# Proteins co-purifying with tagged histone variant H2A.Z (His2Av) from Drosophila melanogaster ovaries

H2A.Z, called H2Av in flies, is a histone H2A variant placed at transcription start sites, where it helps prepare genes for activation in the early embryo. A Flag-HA-tagged H2A.Z transgene was expressed in fly ovaries so that the pool supplied by the mother to the egg could be pulled down. Ovary extracts were captured on anti-Flag beads, and wild-type ovaries without the tagged protein were processed the same way as the control. The aim was to find the chaperones and remodelers that load H2A.Z onto chromatin.

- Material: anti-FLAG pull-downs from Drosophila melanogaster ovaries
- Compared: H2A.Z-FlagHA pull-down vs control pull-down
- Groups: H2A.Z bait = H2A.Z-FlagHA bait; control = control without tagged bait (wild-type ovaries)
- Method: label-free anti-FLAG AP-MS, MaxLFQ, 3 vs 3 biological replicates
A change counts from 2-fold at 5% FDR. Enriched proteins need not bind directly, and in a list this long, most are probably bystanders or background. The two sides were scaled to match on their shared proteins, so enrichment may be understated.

Of 460 proteins tested, 113 were enriched.

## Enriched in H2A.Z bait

| symbol | name | factor |
| --- | --- | --- |
| His2B | Histone H2B | 340-fold |
| rept | RuvB-like helicase 2 | 280-fold |
| His2Av | Histone H2A.v | 99-fold |
| His4 | Histone H4 | 80-fold |
| His3.3B/His3.3A | Histone H3.3B | 70-fold |
| Dmel\CG6937 | RRM domain-containing protein | 35-fold |
| Nap1 | LD21576p | 29-fold |
| dSpb1 | Putative rRNA methyltransferase | 17-fold |
| His1 | Histone H1 | 14-fold |
| Parp | Poly [ADP-ribose] polymerase | 13-fold |
| Non3 | Ribosome production factor 2 homolog | 13-fold |
| Top1 | DNA topoisomerase 1 | 12-fold |
| RfC3 | Activator 1 subunit 5 | 9.4-fold |
| Act5C | Actin-5C | 6.7-fold |
| Ip259 | Ribosome biogenesis protein NSA2 homolog | 6.3-fold |
| Top2 | DNA topoisomerase 2 | 4.5-fold |
| dhd | Thioredoxin-1 | 4.4-fold |
| Dmel\CG15019 | GEO12024p1 | 4.2-fold |
| Dmel\CG8545 | LD11307p | 4.1-fold |
| CG1785 | Ribosome biogenesis protein NOP53 | 4-fold |
| Non1 | Nucleolar GTP-binding protein 1 | 4-fold |

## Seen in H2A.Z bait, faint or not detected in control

| gene | protein | replicates detected |
| --- | --- | --- |
| Anp32a | Acidic leucine-rich nuclear phosphoprotein 32 family member A | 3/3 |
| dom | Helicase domino | 3/3 |
| Nipped-A | Transcription-associated protein 1 | 3/3 |
| DMAP1 | DNA methyltransferase 1-associated protein 1 | 3/3 |
| Bap55 | Brahma associated protein 55kD | 3/3 |
| RPA1 | Replication protein A 70 kDa DNA-binding subunit | 3/3 |
| E(Pc) | Enhancer of polycomb-like protein | 3/3 |
| Brd8 |  | 3/3 |
| YL-1 | Vacuolar protein sorting-associated protein 72 homolog | 3/3 |
| Hcf | Host cell factor | 3/3 |
| HDAC1 | Histone deacetylase HDAC1 | 3/3 |
| Dmel\CG1620 | Uncharacterized protein, isoform A | 3/3 |
| RPA2 | CG9273 protein | 3/3 |
| pps | Protein partner of snf, isoform A | 3/3 |
| Gas41 | YEATS domain-containing protein 4 | 3/3 |
| baf | Barrier-to-autointegration factor | 3/3 |
| Xpc | DNA repair protein complementing XP-C cells homolog | 3/3 |
| Arp6 | Actin-related protein 6 | 3/3 |
| CNBP | CCHC-type zinc finger nucleic acid binding protein | 3/3 |
| Ar4 | LD24696p | 3/3 |
| MRG15 | NuA4 complex subunit EAF3 homolog | 3/3 |
| BigH1 | CG3509 protein | 3/3 |
| Eaf6 | Chromatin modification-related protein MEAF6 | 3/3 |
| U2af50 | Splicing factor U2AF 50 kDa subunit | 3/3 |
| Tip60 | Histone acetyltransferase Tip60 | 3/3 |
| cg12288 | RRM domain-containing protein | 3/3 |
| Pur-alpha | LD15002p | 3/3 |
| Ing3 | Inhibitor of growth protein | 3/3 |
| MrgBP |  | 3/3 |
| Irbp | ATP-dependent DNA helicase 2 subunit 1 | 3/3 |
| JIL-1 | Chromosomal serine/threonine-protein kinase JIL-1 | 3/3 |
| mtSSB | Single-stranded DNA-binding protein, mitochondrial | 3/3 |
| Hrb87F | Heterogeneous nuclear ribonucleoprotein 87F | 3/3 |
| Ar1 | Aldo-keto reductase 1B | 3/3 |
| CG11583 | Ribosome biogenesis protein BRX1 homolog | 3/3 |
| Ku80 | ATP-dependent DNA helicase II subunit 2 | 3/3 |
| caz | RNA-binding protein cabeza | 3/3 |
| RPA3 | GEO08380p1 | 3/3 |
| Dmel\CG31917 | RE52596p2 | 3/3 |
| CG4951 | Uncharacterized protein CG4951 | 3/3 |
| Dmel\CG17493 | Uncharacterized protein, isoform B | 3/3 |
| Rat1 | 5'-3' exoribonuclease 2 homolog | 3/3 |
| Dmel\CG15047 | MIP23504p | 3/3 |
| CG1542 | Probable rRNA-processing protein EBP2 homolog | 3/3 |
| l(2)k09848 | LD47540p | 3/3 |
| Surf6 | Surfeit locus protein 6 homolog | 3/3 |
| Top3alpha | DNA topoisomerase 3-alpha | 3/3 |
| GstS1 | Glutathione S-transferase S1 | 3/3 |
| Uro | Uricase | 3/3 |
| Muc14A | Mucin 14A | 3/3 |
| Rbm13 | Protein MAK16 homolog | 3/3 |
| Hsp23 | Heat shock protein 23 | 3/3 |
| CG8414 | Polynucleotide 5'-hydroxyl-kinase NOL9 | 3/3 |
| TFAM | LD40493p | 3/3 |
| mus201 | FI23547p1 | 3/3 |
| Pabp2 | Polyadenylate-binding protein 2 | 3/3 |
| A4UZI0 | Kinesin-like protein | 3/3 |
| Dmel\CG14210 | Coiled-coil domain-containing protein 86 | 3/3 |
| His3 | Histone H3 | 3/3 |
| Mys45A | Protein SDA1 homolog | 3/3 |
| Dmel\CG5787 | LD23647p | 3/3 |
| indra | Zinc finger protein indra | 3/3 |
| PNKP | FI07206p | 3/3 |
| Dmel\CG8289 | Uncharacterized protein, isoform B | 3/3 |
| Xpd | General transcription and DNA repair factor IIH helicase subunit XPD | 3/3 |
| Dmel\CG2841 | EG:BACH48C10.5 protein | 3/3 |
| CG3224 | Zinc finger protein 593 homolog | 3/3 |
| BcDNA:RE07994 | Nucleolar protein 16 | 3/3 |
| Bub3 | Mitotic checkpoint protein BUB3 | 3/3 |
| mei-9 | DNA repair endonuclease XPF | 3/3 |
| Dmel\CG18259 | FI13061p | 3/3 |
| lig3 | DNA ligase | 3/3 |
| CG3817 | RRP15-like protein | 3/3 |
| Ciz1 | Ciz1 zinc finger protein, isoform A | 3/3 |
| dbe | KRR1 small subunit processome component homolog | 3/3 |
| Nle | Protein Notchless | 3/3 |
| Dscam2 | Cell adhesion molecule Dscam2 | 3/3 |
| PIP4K | Phosphatidylinositol 5-phosphate 4-kinase, isoform A | 3/3 |
| HP5 | Heterochromatin protein 5, isoform B | 3/3 |
| vito | Nucleolar protein 12 | 3/3 |
| SmE | Probable small nuclear ribonucleoprotein E | 3/3 |
| Dmel\CG7239 | RE17389p | 3/3 |
| Ars2 | Serrate RNA effector molecule homolog | 3/3 |
| RpI1 | DNA-directed RNA polymerase I subunit RPA1 | 3/3 |
| ppan | Protein Peter pan | 3/3 |
| Sf3b3 | Splicing factor 3B subunit 3 | 3/3 |
| tsr | Cofilin/actin-depolymerizing factor homolog | 3/3 |
| mrn | General transcription factor IIH subunit 4 | 3/3 |
| hay | General transcription and DNA repair factor IIH helicase/translocase subunit XPB | 3/3 |
| gnu | CG5272 protein | 3/3 |
| BEST:LD29336 | CG8326-PA | 3/3 |
| Ssl1 | General transcription factor IIH subunit | 3/3 |

Many subunits of the Domino/Tip60 remodeling complex co-purify with the bait, including Domino itself, Nipped-A, DMAP1, YL-1, Brd8, E(Pc), Bap55 and the RuvB-like helicase Reptin. Domino is the fly enzyme that exchanges H2A.Z into nucleosomes, and YL-1 is the subunit that binds H2A.Z directly. Core and linker histones are strongly enriched, which is expected because the bait is captured within whole nucleosomes, and Anp32a, the fly counterpart of the H2A.Z chaperone ANP32E, is found only with the bait.